Homo sapiens LARP6 La-related protein 6

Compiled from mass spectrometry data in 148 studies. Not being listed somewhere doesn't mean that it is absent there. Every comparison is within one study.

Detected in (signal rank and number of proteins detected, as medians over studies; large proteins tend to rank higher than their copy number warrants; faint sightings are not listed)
• NLF cells; #170 of 3600 (1 study)
• RCC4 cells; #1100 of 6300 (1 study)
• mesangial cells; #2400 of 6800 (1 study)
• cultured adipocytes; #2300 of 6000 (1 study)
• skin fibroblasts; #2700 of 7300 (2 studies, 2100 to 3200)
• PSN1 cells; #3000 of 8900 (1 study)
• HFFF-TERT fibroblasts; #2800 of 6900 (2 studies, 2500 to 3000)
• MDA-MB-468 cells; #3500 of 11000 (1 study)
• HFFF-TERT fibroblasts (Homo sapiens with human cytomegalovirus); #2600 of 5800 (1 study)
• iPSC-derived astrocytes; #2900 of 6900 (2 studies, 950 to 4900)
• HFFF-TERT fibroblasts (Homo sapiens with Vaccinia virus); #3000 of 6900 (2 studies, 2800 to 3100)
• fibroblasts (Homo sapiens with Murine respirovirus); #3000 of 7300 (1 study)
• cardiac fibroblasts; #2300 of 3900 (1 study)
• fibroblasts; #3000 of 7000 (2 studies, 3000 to 3100)
• MRC-5 cells (Homo sapiens with Simian adenovirus Y25 with Severe acute respiratory syndrome coronavirus 2); #2800 of 5900 (1 study)
• iPSC-derived endothelial cells; #3000 of 6700 (1 study)
• foreskin fibroblasts; #2600 of 4800 (1 study)
• bone marrow mesenchymal stromal cells; #2900 of 5800 (1 study)
• fibroblasts (Homo sapiens with human cytomegalovirus); #3300 of 6600 (1 study)
• TIG-3 cells; #3300 of 6700 (1 study)
• MRC-5 cells; #3100 of 5900 (1 study)
• HFFF-TERT fibroblasts (Homo sapiens with Human betaherpesvirus 5); #3500 of 7000 (2 studies, 2900 to 4000)
• fibroblasts (Homo sapiens with Human betaherpesvirus 5); #3600 of 6900 (1 study)
• GSC456 glioblastoma stem cells; #3700 of 7000 (1 study)
• HFFF2 cells; #3600 of 6700 (1 study)
• BJ-5ta cells; #3600 of 6400 (1 study)
• A549 cells; #4000 of 7900 (3 studies, 3900 to 5400)
• HCT116 cells; #3800 of 7200 (3 studies, 1300 to 5900)
• HFFF2 cells (Homo sapiens with Human betaherpesvirus 5); #3800 of 6800 (1 study)
• LPS141 cells; #3800 of 6600 (1 study)
• prefrontal cortex; #4300 of 8500 (1 study)
• myocardium; #3700 of 6000 (1 study)
• mesenchymal stem cells; #4000 of 7200 (2 studies, 3800 to 4200)
• ARPE-19 cells; #4300 of 8300 (1 study)
• dermal fibroblasts; #3700 of 5800 (5 studies, 2500 to 4700)
• brain; #3500 of 5100 (1 study)
• cholangiocytes; #4200 of 7500 (1 study)
• cortical organoids; #3800 of 6100 (1 study)
• urothelial cells (Homo sapiens with BK polyomavirus); #4300 of 7500 (1 study)
• hippocampus; #3600 of 5300 (1 study)
• kidney tubular epithelial cells; #4800 of 9200 (1 study)
• articular chondrocytes; #4300 of 7200 (1 study)
• synovial fibroblasts; #3900 of 6000 (1 study)
• renal proximal tubular epithelial cells (Homo sapiens with BK polyomavirus); #4400 of 7500 (1 study)
• A2780 cells; #4400 of 7300 (1 study)
• 1321N1 cells; #5300 of 11000 (1 study)
• hTERT RPE-1 cells; #4600 of 7800 (2 studies, 4100 to 5100)
• U-87 MG cells; #4600 of 7900 (2 studies, 4000 to 5300)
• urothelial cells; #4500 of 7500 (1 study)
• MDA-MB-231 cells; #5100 of 9500 (2 studies, 5000 to 5300)
• PC-3 cells; #5000 of 9000 (1 study)
• SUM159PT cells; #4200 of 6400 (1 study)
• renal proximal tubular epithelial cells; #4600 of 7500 (1 study)
• hepatic stellate cells; #4300 of 6400 (1 study)
• cerebral organoids; #4800 of 7700 (2 studies, 4600 to 4900)
• SH-SY5Y cells; #5200 of 8900 (6 studies, 2400 to 6600)
• induced pluripotent stem cells; #5200 of 8800 (4 studies, 4300 to 6500)
• mobilized peripheral blood CD34+ cells; #5000 of 8300 (1 study)
• iPSC-derived neurons; #5000 of 8200 (2 studies, 4600 to 5400)
• IMR-90 cells; #4800 of 7500 (1 study)
• GAMG cells; #4800 of 7400 (1 study)
• HEK293 cells; #5300 of 8900 (4 studies, 4400 to 6000)
• HEK293T cells; #5000 of 8000 (6 studies, 3900 to 6700)
• hippocampal graft (Homo sapiens with Mus musculus); #4900 of 7600 (1 study)
• leukemic stem/progenitor cells; #5000 of 7800 (1 study)
• PANC-1 cells; #5200 of 8500 (2 studies, 5100 to 5300)
• iPSC-derived dopaminergic neurons; #5300 of 8800 (1 study)
• A-498 cells; #4900 of 7400 (1 study)
• LM2 cells; #5000 of 7400 (1 study)
• HEK293 Flp-In cells; #5500 of 8400 (1 study)
• U2OS cells; #5800 of 9300 (2 studies, 4900 to 6700)
• A375 cells; #5600 of 8600 (2 studies, 5200 to 6000)
• HAP1 cells; #5300 of 7600 (3 studies, 4900 to 6100)
• A549 cells (Homo sapiens with Influenza A virus); #5800 of 8800 (2 studies, 5300 to 6300)
• SU.86.86 cells; #5500 of 7900 (1 study)
• HT-1080 cells; #5700 of 8200 (1 study)
• Huh7 cells; #6600 of 10000 (2 studies, 6600 to 6700)
• iPSC-derived cardiomyocytes; #7400 of 11000 (1 study)

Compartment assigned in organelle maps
• cytosol; HEK293 cells, SGBS adipocytes, iNeurons

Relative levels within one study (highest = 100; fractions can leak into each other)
• autonomic ganglia cancer cell lines 100, central nervous system cancer cell lines 44, pleura cancer cell lines 35, soft tissue cancer cell lines 27, down to haematopoietic and lymphoid cancer cell lines 6
• HCC1569 cells 100, BT-549 cells 80, HCC1937 cells 57, HCC70 cells 42, down to LCC2 cells 26
• MDA-MB-157 cells 100, SUM149PT cells 87, HCC38 cells 73, CAL-51 cells 72, down to MCF7 cells 27
• MDA-MB-231 cells 100, HCC1937 cells 94, SUM185PE cells 67, BT-549 cells 61, down to MDA-MB-453 cells 28
• iPSC-derived endothelial cells 100, induced pluripotent stem cells 37

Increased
• LPS (24 h) vs untreated — differentiated polarized monolayers of human ARPE-19 cells — 1.4x (n=3)
• ancestral SARS-CoV-2 (7 days) vs UV-inactivated ancestral virus — human Calu-3 lung adenocarcinoma cells — 1.3x (n=3)
• alpha variant SARS-CoV-2 (7 days) vs not infected — human Calu-3 lung adenocarcinoma cells — 1.4x (n=3)
• cortical organoids (IDMA medium) vs undifferentiated iPSCs — 10-week cortical organoids differentiated from human induced pluripotent stem cells vs human induced pluripotent stem cells (UCLiOO017-A-1 line) — 2x (n=3)
• cortical organoids (BrainPhys medium) vs undifferentiated iPSCs — 10-week cortical organoids differentiated from human induced pluripotent stem cells vs human induced pluripotent stem cells (UCLiOO017-A-1 line) — 2.5x (n=3)
• covalent PIN1 inhibitor CL41 vs DMSO — cultured human cells — 1.3x (n=2)
• embryoid body differentiation vs undifferentiated stem cells — embryoid bodies differentiated from human H9 embryonic stem cells vs human H9 embryonic stem cells — 1.4x (n=3)
• 5 µM FRB44 vs untreated — patient-derived GNS166 glioma stem cells cultured as adherent neural stem cell cultures — 1.8x (n=4)
• 5 µM FRB56 vs untreated — patient-derived GNS166 glioma stem cells cultured as adherent neural stem cell cultures — 1.7x (n=4)
• TGFB1 (10 ng/mL, 48 h) vs untreated — human HCCLM3 hepatocellular carcinoma cells — 3.3x (n=3)
• GTPBP8 knockout vs wild type — mitochondria isolated from human HEK293 cells — 2.3x (n=3)
• COX6B1 knockout vs wild type — human HEK293 cells — 1.8x (n=3)
• ATP5F1B knockout vs wild type — human HEK293 cells — 1.9x (n=3)
• doxycycline-induced AFG3L2 E408Q vs uninduced (DMSO) — human HEK cells with inducible His-tagged AFG3L2 — 2.2x (n=5)
• doxycycline-induced SPG7 E409Q vs uninduced (DMSO) — human HEK cells with inducible His-tagged SPG7 — 3x (n=5)
• chronic heat stress 39 °C for 1 day vs 37 °C, Hsp90α knockout — human HEK293T cells — 1.6x (n=3)
• chronic heat stress 39 °C for 4 days vs 37 °C, Hsp90α knockout — human HEK293T cells — 1.7x (n=3)
• DMAC1 knockout vs wild type — human HEK293T cells — 2x (n=3)
• NDUFA8 knockout vs wild type — human HEK293T cells — 1.5x (n=3)
• NDUFAF4 knockout vs wild type — human HEK293T cells — 2.2x (n=3)
• NDUFB3 knockout vs wild type — human HEK293T cells — 1.9x (n=3); this study has 2 more such comparisons
• PHD2 and GSTP1 double knockout vs control — human HT29 colorectal cancer cells — 1.6x (n=3)
• serum starvation (0.01% FBS, 1 day) vs complete medium — proliferative early-passage human IMR90 lung fibroblasts — 1.6x (n=3)
• day 7 of neuronal induction vs undifferentiated iPSCs — human iPSC-derived cells carrying doxycycline-inducible NGN2, cultured feeder-free — 3.6x (n=3)
• day 14 of neuronal induction vs undifferentiated iPSCs — human iPSC-derived cells carrying doxycycline-inducible NGN2, cultured feeder-free — 6.2x (n=3)
• day 28 of neuronal differentiation vs undifferentiated iPSCs — human KOLF2.1J iPSCs differentiated into neurons in culture — 1.8x (n=5)
• day 7 of differentiation vs day 0 iPSCs — human Ff-I01 iPSCs differentiated into hepatocyte-like cells in 2D culture — 2.1x (n=3)
• day 21 of differentiation vs day 0 iPSCs — human Ff-I01 iPSCs differentiated into hepatocyte-like cells in 2D culture — 2.3x (n=3)
• differentiation day 1 (24 h) vs proliferating myoblasts (day -1) — immortalized human KM155C25 skeletal muscle satellite cells — 1.4x (n=3)
• differentiation day 2 (48 h) vs proliferating myoblasts (day -1) — immortalized human KM155C25 skeletal muscle satellite cells — 1.4x (n=3)
• differentiation day 4 (96 h) vs proliferating myoblasts (day -1) — immortalized human KM155C25 skeletal muscle satellite cells — 1.7x (n=3)
• compound T (48 h) vs DMSO — human LNCaP cells — 5.2x (n=3)
• squamous cell carcinoma vs adenocarcinoma — early-stage non-small cell lung cancer tumours — 1.3x (n=32)
• TR-57 (150 nM, 48 h) vs DMSO vehicle — human MDA-MB-231 triple-negative breast cancer cells — 2.1x (n=11)
• IFN-γ (48 h) vs no IFN-γ, both with negative control siRNA — human NCI-H1944 lung adenocarcinoma cells — 1.8x (n=3)
• IFN-γ (48 h) vs no IFN-γ, both with PTP4A1 siRNA — human NCI-H1944 lung adenocarcinoma cells — 1.6x (n=3)
• compound T (48 h) vs DMSO — human NCI-H660 cells — 1.7x (n=3)
• 5 uM brequinar (24 h) vs DMSO — human PaTu-8988T pancreatic cancer cells — 1.5x (n=3)
• compound T (48 h) vs DMSO — human PC3 cells — 3x (n=3)
• β-boswellic acid (50 µM, 48 h) vs untreated — human PC-3 prostate cancer cells — 3.3x (n=3)
• palbociclib alone (enlarged) vs palbociclib plus Torin1 for 6 days — human RPE1 cells arrested in G1 with palbociclib — 1.3x (n=3)
• 10 µM TBBPA vs DMSO (8 days) — in vitro differentiated human SGBS adipocytes — 1.6x (n=4)
• 10 µM TCBPA vs DMSO (8 days) — in vitro differentiated human SGBS adipocytes — 1.6x (n=4)
• hypoxia vs normoxia, both at pH 6.4 — human SW1222 colorectal cancer cells — 2.3x (n=3)
• acidic pH 6.4 vs pH 7.4, both in hypoxia — human SW1222 colorectal cancer cells — 2.8x (n=3)
• SW620 vs SW480 cells — human SW620 colorectal adenocarcinoma cells vs human SW480 colorectal adenocarcinoma cells — 1.4x (n=3)
• temozolomide for 3 days vs untreated — human U251 glioblastoma cells under continuous temozolomide treatment — 1.5x (n=5)
• TBXT-inhibiting DARPin D4 vs control DARPin E3_5, both with IGFBP3 knockout — human UM-Chor1 chordoma cells expressing Cas9 — 1.6x (n=3)

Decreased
• adrenocortical tumour vs normal adrenal tissue — adrenal gland tissue from children — 2x (n=32)
• SARS-CoV-2 infection vs mock, both vehicle-treated — primary normal human bronchial epithelial cells (NHBE) grown in culture — quantified only in mock vehicle (n=6)
• conversion into adipocyte-like cells vs non-converted fibroblasts — normal human dermal fibroblasts cultured in vitro — 5.1x (n=6)
• rosiglitazone vs solvent control — adipocytes differentiated in culture from stromal vascular fraction cells of human subcutaneous adipose tissue — 3.3x (n=7)
• embryoid body differentiation vs undifferentiated stem cells — embryoid bodies differentiated from human HS980 embryonic stem cells vs human HS980 embryonic stem cells — 1.3x (n=3)
• BRG1 knockout after 8 months vs early time point — human HCT116 colorectal cancer cells — 1.6x (n=2)
• MFN2-FLAG re-expression vs MFN2 knockout — human HEK293 cells — 1.5x (n=5)
• HBO1 overexpression vs empty vector — human HEK293T cells — quantified only in vector control (n=3)
• narciclasine (24 h) vs DMSO — human HMC3 microglial cells — 2.3x (n=3)
• Torin2 (24 h) vs DMSO — human HMC3 microglial cells — 3x (n=3)
• iPSC 201B7 vs parental dermal fibroblasts — human induced pluripotent stem cells 201B7 vs human dermal fibroblasts HDF1388 in culture — 1.7x (n=3)
• day 7 of neuronal differentiation vs undifferentiated iPSCs — human KOLF2.1J iPSCs differentiated into neurons in culture — 1.9x (n=5)
• rosiglitazone vs DMSO (8 days) — in vitro differentiated human SGBS adipocytes — 1.7x (n=3)
• 10 µM TCBPS vs DMSO (8 days) — in vitro differentiated human SGBS adipocytes — 1.5x (n=4)
• 2% DMSO vs N2B27 medium without DMSO — human naive pluripotent stem cells differentiated in 2D culture toward trophectoderm — 1.6x

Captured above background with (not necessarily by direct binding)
• Flag-YTHDC1 pull-down vs empty vector pull-down — anti-FLAG pull-downs from human HEK293T cells — 5.9x (n=3)
• AFG3L2 E408Q-His pull-down vs cells without His-tagged bait — anti-His pull-downs from human HEK293T Flp-In T-REx cells after DSP cross-linking and digitonin lysis — 2.5x (n=4)

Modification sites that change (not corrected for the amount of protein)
• S348 phosphorylation (Q9BRS8): 10% serum (10 min) vs untreated — human ML-1 cells — 7.7x lower (n=4)
• S384 phosphorylation (Q9BRS8): 10% serum (10 min) vs untreated — human cardiac myocytes (HCM) in culture — 2.1x lower (n=4)
• S384 phosphorylation (Q9BRS8): 10% serum (10 min) vs untreated — human ML-1 cells — 2.2x lower (n=4)
• S396 phosphorylation (Q9BRS8): 8 days vs 0 min of differentiation — human pluripotent stem cells differentiating into cerebral organoids — 1.5x higher (n=4)
• S396 phosphorylation (Q9BRS8): thapsigargin (1 h) vs DMSO control — human U2OS cells — 6.4x lower (n=4)
• S409 phosphorylation (Q9BRS8): 10% serum (10 min) vs untreated — human cardiac myocytes (HCM) in culture — 4.3x lower (n=4)
• S409 phosphorylation (Q9BRS8): Salmonella infection for 2 h vs 30 min — human HCT116 cells — 2.5x higher (n=3)
• S409 phosphorylation (Q9BRS8): 10% serum (10 min) vs untreated — human MIA PaCa-2 cells — 1.8x lower (n=4)
• S409 phosphorylation (Q9BRS8): 10% serum (10 min) vs untreated — human ML-1 cells — 3.4x lower (n=4)
• S409 phosphorylation (Q9BRS8): brigatinib (2.5 µM, 24 h) vs untreated — human OVCAR-8 ovarian cancer cells — 2.3x higher (n=3)
• S409 phosphorylation (Q9BRS8): 2 µM rosiglitazone vs solvent control — differentiated human SGBS adipocytes at day 12 — 3.9x lower (n=4)
• S409 phosphorylation (Q9BRS8): differentiated adipocytes (solvent) vs preadipocytes — differentiated human SGBS adipocytes at day 12 vs human SGBS preadipocytes — 3.2x lower (n=4)
• S447 phosphorylation (Q9BRS8): SARS-CoV-2 infection (24 h) vs mock — human A549-ACE2 cells — 1.7x lower (n=3)
• S447 phosphorylation (Q9BRS8): 10% serum (10 min) vs untreated — human cardiac myocytes (HCM) in culture — 5.6x lower (n=4)
• S447 phosphorylation (Q9BRS8): 14H SGK inhibitor vs DMSO, both with IGF1 — human HEK293 cells — 1.6x lower (n=3)
• S447 phosphorylation (Q9BRS8): 10% serum (10 min) vs untreated — human ML-1 cells — 2.2x lower (n=4)
• S447 phosphorylation (Q9BRS8): cisplatin for 24 h vs untreated, V5 control cells — human OVCAR5 ovarian cancer cells — 3.3x higher (n=4)
• S447 phosphorylation (Q9BRS8): vvDD-IL2 vaccinia virus infection vs mock — human PANC-1 pancreatic carcinoma cells — 1.5x lower (n=4)
• S447 phosphorylation (Q9BRS8): 2 µM rosiglitazone vs solvent control — differentiated human SGBS adipocytes at day 12 — 1.9x lower (n=4)
• S447 and/or S451 phosphorylation (Q9BRS8): insulin (10 nM, 15 min) vs unstimulated — human SH-SY5Y neuroblastoma cells, serum-starved for 4 h — 1.7x lower (n=5)
• S447 and/or S451 phosphorylation (Q9BRS8): IGF-1 (10 nM, 15 min) vs unstimulated — human SH-SY5Y neuroblastoma cells, serum-starved for 4 h — 1.6x lower (n=6)
• S447 and/or S451 phosphorylation (Q9BRS8): ETC-159 (56 h) vs vehicle — orthotopic xenograft tumours of human HPAF-II pancreatic cancer cells in NSG mice — 2.2x higher (n=5)
• S451 phosphorylation (Q9BRS8): SARS-CoV-2 infection (24 h) vs mock — human A549-ACE2 cells — 1.5x lower (n=3)
• S451 phosphorylation (Q9BRS8): 14H SGK inhibitor vs DMSO, both with IGF1 — human HEK293 cells — 1.6x lower (n=3)
• S451 phosphorylation (Q9BRS8): cisplatin for 24 h vs untreated, V5 control cells — human OVCAR5 ovarian cancer cells — 2.6x higher (n=4)
• S451 phosphorylation (Q9BRS8): 2 µM rosiglitazone vs solvent control — differentiated human SGBS adipocytes at day 12 — 2x lower (n=4)
• S451 phosphorylation (Q9BRS8): differentiated adipocytes (solvent) vs preadipocytes — differentiated human SGBS adipocytes at day 12 vs human SGBS preadipocytes — 2.1x higher (n=4)
• S451 phosphorylation (Q9BRS8): 10 µM ALGERNON (72 h) vs untreated — human U251 glioblastoma cells — 1.5x lower (n=4)
• S56 phosphorylation (Q9BRS8): DYRK1A(WT)-SFB overexpression vs parental — human RPE-1 retinal pigment epithelial cells — 1.3x higher (n=4)
• S58 phosphorylation (Q9BRS8): differentiated adipocytes (solvent) vs preadipocytes — differentiated human SGBS adipocytes at day 12 vs human SGBS preadipocytes — 2x higher (n=4)
• S72 phosphorylation (Q9BRS8): differentiated adipocytes (solvent) vs preadipocytes — differentiated human SGBS adipocytes at day 12 vs human SGBS preadipocytes — 2.3x higher (n=4)
• T443 phosphorylation (Q9BRS8): 2 µM rosiglitazone vs solvent control — differentiated human SGBS adipocytes at day 12 — 2.1x lower (n=4)
• T443 phosphorylation (Q9BRS8): differentiated adipocytes (solvent) vs preadipocytes — differentiated human SGBS adipocytes at day 12 vs human SGBS preadipocytes — 2.3x higher (n=4)
• T450 phosphorylation (Q9BRS8): 14H SGK inhibitor vs DMSO, both with IGF1 — human HEK293 cells — 1.6x lower (n=3)
• T69 and/or T70 phosphorylation (Q9BRS8): 2 µM rosiglitazone vs solvent control — differentiated human SGBS adipocytes at day 12 — 2.9x lower (n=4)
• T69 and/or T70 phosphorylation (Q9BRS8): differentiated adipocytes (solvent) vs preadipocytes — differentiated human SGBS adipocytes at day 12 vs human SGBS preadipocytes — 1.9x higher (n=4)
• Y419 phosphorylation (Q9BRS8): 10% serum (10 min) vs untreated — human ML-1 cells — 84x lower (n=4)